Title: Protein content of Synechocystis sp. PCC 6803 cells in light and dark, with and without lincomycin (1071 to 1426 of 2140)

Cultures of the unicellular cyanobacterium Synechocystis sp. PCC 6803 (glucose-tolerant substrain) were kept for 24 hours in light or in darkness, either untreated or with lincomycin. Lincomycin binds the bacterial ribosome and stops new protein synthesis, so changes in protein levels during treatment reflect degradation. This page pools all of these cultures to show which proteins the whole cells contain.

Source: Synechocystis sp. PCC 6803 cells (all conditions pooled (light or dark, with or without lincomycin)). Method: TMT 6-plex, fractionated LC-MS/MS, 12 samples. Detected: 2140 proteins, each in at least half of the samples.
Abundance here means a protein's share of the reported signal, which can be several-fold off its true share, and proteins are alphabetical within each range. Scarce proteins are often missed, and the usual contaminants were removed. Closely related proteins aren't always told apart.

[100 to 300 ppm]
Glutaredoxin arsenate reductase (arsC); Carbamoyl phosphate synthase small chain (carA); Carboxysome shell protein CcmK3 (ccmK3); Carboxysome assembly protein CcmN (ccmN); Carboxysome assembly protein CcmO (ccmO); Carboxysome shell protein CcmP (ccmP); Cytochrome c biogenesis protein CcsA (ccsA); Light-independent protochlorophyllide reductase subunit B (chlB); Circadian input-output histidine kinase CikA (cikA); Phycocyanobilin lyase subunit alpha (cpcE); Cryptochrome DASH (cry); Probable cysteine desulfurase (csd); Cytochrome c oxidase subunit 2 (ctaC); Putative diflavin flavoprotein A 2 (dfa2); GTPase Era (era); Beta-ketoacyl-[acyl-carrier-protein] synthase III (fabH); 3-hydroxyacyl-[acyl-carrier-protein] dehydratase FabZ (fabZ); Protein FLAP1 homolog A (flpA); Methionyl-tRNA formyltransferase (fmt); Isopentenyl-diphosphate delta-isomerase (fni); Dihydropteroate synthase (folP); Glutaminase (glsA); Ferrochelatase (hemH); Histidinol-phosphate aminotransferase (hisC); Imidazole glycerol phosphate synthase subunit HisF (hisF).
Histidine biosynthesis bifunctional protein HisIE (hisI); Circadian clock oscillator protein KaiB1 (kaiB1); 2-succinyl-5-enolpyruvyl-6-hydroxy-3-cyclohexene-1-carboxylate synthase (menD); Probable septum site-determining protein MinC (minC); Putative cell division topological specificity factor (minE); Molybdopterin molybdenumtransferase (moeA); UDP-N-acetylenolpyruvoylglucosamine reductase (murB); N-acetylmuramic acid 6-phosphate etherase (murQ); Formamidopyrimidine-DNA glycosylase (mutM); Endonuclease MutS2 (mutS2); Low-affinity Na(+)/H(+) antiporter NhaS1 (nhaS1); Transcriptional repressor NrdR (nrdR); 3-methyl-2-oxobutanoate hydroxymethyltransferase (panB); Heme oxygenase 1 (pbsA1); ATP-dependent 6-phosphofructokinase 2 (pfkA2); Prenyl transferase (preA); Ribosomal protein L11 methyltransferase (prmA); Glutamate 5-kinase (proB); Proton extrusion protein PxcA (pxcA); 6-carboxy-5,6,7,8-tetrahydropterin synthase (queD); ATP-dependent DNA helicase RecG (recG); DNA repair protein RecN (recN); Riboflavin biosynthesis protein RibD (ribD); Ribosomal protein uS12 methylthiotransferase RimO (rimO); Ribonuclease 3 2 (rnc2).
Ribonuclease HI (rnhA); Large ribosomal subunit protein bL33 (rpmG); Response regulator Rre1 (rre1); Ribosomal RNA small subunit methyltransferase H (rsmH); Protein translocase subunit SecF (secF); Probable RNA polymerase sigma-C factor (sigC); Uncharacterized protein sll0005 (sll0005); sll0021; Sll0034 protein (sll0034); sll0042; Sll0072 protein (sll0072); Sll0085 protein (sll0085); sll0099; Sll0147 protein (sll0147); Sll0157 protein (sll0157); Sll0178 protein (sll0178); Sll0188 protein (sll0188); Sll0216 protein (sll0216); Sll0237 protein (sll0237); Sll0242 protein (sll0242); Sll0243 protein (sll0243); Sll0281 protein (sll0281); Sll0293 protein (sll0293); Sll0301 protein (sll0301); sll0306.
Sll0321 protein (sll0321); sll0337; Sll0381 protein (sll0381); Sll0413 protein (sll0413); Uncharacterized ABC transporter ATP-binding protein sll0415 (sll0415); Sll0426 protein (sll0426); Sll0447 protein (sll0447); UPF0039 protein sll0451 (sll0451); Sll0488 protein (sll0488); ABC transporter (sll0489); Sll0499 protein (sll0499); Ap-4-A phosphorylase II (sll0509); Sll0513 protein (sll0513); Sll0547 protein (sll0547); Sll0553 protein (sll0553); Ycf53-like protein (sll0558); sll0575; Sll0586 protein (sll0586); Sll0590 protein (sll0590); Deaminated glutathione amidase (sll0601); Sll0625 protein (sll0625); sll0626; Sll0638 protein (sll0638); Sll0639 protein (sll0639); Esterase (sll0644).
OmpR subfamily (sll0649); Modification methylase (sll0729); Sll0744 protein (sll0744); Sll0749 protein (sll0749); sll0764; Uncharacterized protein sll0772 (sll0772); sll0813; Sll0815 protein (sll0815); OppC in a binding protein-dependent transport system (sll0833); Sll0837 protein (sll0837); Sll0862 protein (sll0862); Sll0872 protein (sll0872); Sll0886 protein (sll0886); Nucleoside triphosphate pyrophosphatase (sll0905); Sll0914 protein (sll0914); Sll0981 protein (sll0981); Sll0995 protein (sll0995); sll1002; Regulatory protein for beta-lactamase (sll1005); Sll1020 protein (sll1020); sll1023; Sll1036 protein (sll1036); ABC transporter (sll1041); sll1076; Sll1084 protein (sll1084).
Sodium-coupled permease (sll1087); histidine kinase (sll1124); sll1129; Sll1142 protein (sll1142); sll1189; Sll1217 protein (sll1217); Potential NAD-reducing hydrogenase subunit (sll1220); Sll1222 protein (sll1222); histidine kinase (sll1229); Sll1239 protein (sll1239); A-adding tRNA nucleotidyltransferase (sll1253); UPF0053 protein sll1254 (sll1254); Sll1265 protein (sll1265); Sll1268 protein (sll1268); sll1270; ABC transporter (sll1276); CheY subfamily (sll1292); histidine kinase (sll1296); Sll1308 protein (sll1308); sll1354; sll1360; Sll1365 protein (sll1365); Universal stress protein Sll1388 (sll1388); Sll1390 protein (sll1390); sll1457.
Sll1495 protein (sll1495); Sll1516 protein (sll1516); Sll1531 protein (sll1531); Sll1532 protein (sll1532); Sll1534 protein (sll1534); Sll1537 protein (sll1537); Apocarotenoid-15,15'-oxygenase (sll1541); Sll1542 protein (sll1542); histidine kinase (sll1555); Fibrillin (sll1568); Uncharacterized protein sll1613 (sll1613); Sll1628 protein (sll1628); Sll1634 protein (sll1634); sll1636; Sll1640 protein (sll1640); sll1651; Universal stress protein Sll1654 (sll1654); Sll1660 protein (sll1660); Circadian input-output histidine kinase CikA (sll1672); Sll1675 protein (sll1675); Sll1693 protein (sll1693); sll1709; sll1713; Uncharacterized protein sll1735 (sll1735); Uncharacterized protein sll1766 (sll1766).
Uncharacterized protein sll1770 (sll1770); sll1831; 1-acyl-sn-glycerol-3-phosphate acyltransferase (sll1848); sll1854; Sll1884 protein (sll1884); Sll1885 protein (sll1885); Sll1886 protein (sll1886); Sll1891 protein (sll1891); Sll1897 protein (sll1897); Sll1924 protein (sll1924); Sll1939 protein (sll1939); Sll1950 protein (sll1950); Sll1979 protein (sll1979); Sll1995 protein (sll1995); Processing protease (sll2008); Processing protease (sll2009); histidine kinase (sll5059); Circadian input-output histidine kinase CikA (sll5060); ParA family chromosome partitioning protein (sll6093); CRISPR type III-associated protein domain-containing protein (sll7063); CRISPR-associated RAMP Cmr3 (sll7089); Slr0023 protein (slr0023); slr0051; slr0055; Slr0058 protein (slr0058).
Slr0065 protein (slr0065); Slr0086 protein (slr0086); Aldehyde dehydrogenase (slr0091); DnAJ-like protein slr0093 (slr0093); Slr0114 protein (slr0114); slr0162; Slr0168 protein (slr0168); peptidylprolyl isomerase (slr0208); histidine kinase (slr0222); Slr0226 protein (slr0226); Slr0250 protein (slr0250); Slr0262 protein (slr0262); Slr0287 protein (slr0287); Slr0302 protein (slr0302); Slr0334 protein (slr0334); Slr0341 protein (slr0341); 7-beta-(4-carbaxybutanamido)cephalosporanic acid acylase (slr0378); Slr0380 protein (slr0380); Slr0386 protein (slr0386); Slr0398 protein (slr0398); Spermidine/putrescine-binding periplasmic protein (slr0401); Slr0431 protein (slr0431); Cation or drug efflux system protein (slr0454); slr0467; slr0480.
slr0502; Serine proteinase (slr0535); Slr0569 protein (slr0569); Slr0594 protein (slr0594); Slr0613 protein (slr0613); Slr0617 protein (slr0617); Slr0625 protein (slr0625); Slr0686 protein (slr0686); Slr0699 protein (slr0699); Slr0708 protein (slr0708); Slr0727 protein (slr0727); Thylakoid-associated protein slr0729 (slr0729); slr0739; Slr0773 protein (slr0773); Putative sulfur carrier protein slr0821 (slr0821); Cation-transporting ATPase E1-E2 ATPase (slr0822); Slr0890 protein (slr0890); Slr0912 protein (slr0912); Slr0924 protein (slr0924); Probable transcriptional regulatory protein slr0989 (slr0989); Slr1039 protein (slr1039); CheY subfamily (slr1042); slr1064; Slr1073 protein (slr1073); Slr1077 protein (slr1077).
Slr1085 protein (slr1085); slr1109; ABC transporter (slr1113); Slr1117 protein (slr1117); Slr1166 protein (slr1166); Slr1173 protein (slr1173); slr1216; Universal stress protein Slr1230 (slr1230); Slr1257 protein (slr1257); Uncharacterized protein slr1261 (slr1261); slr1271; Slr1272 protein (slr1272); Slr1275 protein (slr1275); Regulatory components of sensory transduction system (slr1305); Slr1362 protein (slr1362); Slr1378 protein (slr1378); slr1379; Slr1406 protein (slr1406); slr1416; Uncharacterized SufE-like protein slr1419 (slr1419); Slr1428 protein (slr1428); Slr1438 protein (slr1438); slr1448; Tymocyte protein cThy28kD (slr1468); Slr1470 protein (slr1470).
Slr1501 protein (slr1501); Slr1503 protein (slr1503); Slr1508 protein (slr1508); slr1519; Slr1572 protein (slr1572); Slr1579 protein (slr1579); Slr1600 protein (slr1600); Slr1610 protein (slr1610); Slr1644 protein (slr1644); Slr1658 protein (slr1658); PatA subfamily (slr1693); Slr1702 protein (slr1702); Slr1721 protein (slr1721); Slr1724 protein (slr1724); Slr1732 protein (slr1732); Photosystem II reaction center Psb28 protein (slr1739); Slr1774 protein (slr1774); Ycf54-like protein (slr1780); Thylakoid membrane protein slr1796 (slr1796); Slr1815 protein (slr1815); Slr1818 protein (slr1818); Putative zinc metalloprotease slr1821 (slr1821); slr1828; OmpR subfamily (slr1837); Slr1865 protein (slr1865).
slr1877; Slr1888 protein (slr1888); slr1897; Slr1929 protein (slr1929); Slr1951 protein (slr1951); Slr1959 protein (slr1959); Uncharacterized PIN and TRAM-domain containing protein slr1972 (slr1972); slr1991; Slr2000 protein (slr2000); Slr2013 protein (slr2013); Slr2015 protein (slr2015); ABC transporter (slr2019); Slr2030 protein (slr2030); Slr2053 protein (slr2053); Ferredoxin (slr2059); Slr2060 protein (slr2060); slr2074; Slr5023 protein (slr5023); Slr5056 protein (slr5056); Plasmid partitioning protein (slr5105); Slr6013 protein (slr6013); Slr6015 protein (slr6015); Slr6110 protein (slr6110); Slr7013 protein (slr7013); Slr7073 protein (slr7073).
CRISPR-associated protein Csx3 (slr7080); slr9201; N(1)-aminopropylagmatine ureohydrolase (speB1); Protease 4 (sppA); ssl0105; UPF0426 protein ssl0294 (ssl0294); ssl0385; Ssl1046 protein (ssl1046); ssl1377; ssl1762; Ssl1911 protein (ssl1911); Thylakoid membrane protein ssl2009 (ssl2009); Ssl2781 protein (ssl2781); Hydrogenase component (ssl3044); ssl3389; Ssl6023 protein (ssl6023); Ssl6035 protein (ssl6035); Ssl6092 protein (ssl6092); Ssr0332 protein (ssr0332); Probable glutaredoxin ssr2061 (ssr2061); Ssr3341 protein (ssr3341); ssr9004; Glucosylglycerol-phosphate phosphatase (stpA); 5'-nucleotidase SurE (surE); Tryptophan synthase alpha chain (trpA).
Indole-3-glycerol phosphate synthase (trpC); Anthranilate synthase component I-like protein (trpE2); Urease subunit gamma (ureA); Urease subunit beta (ureB); Urease accessory protein UreF (ureF); Urease accessory protein UreG (ureG).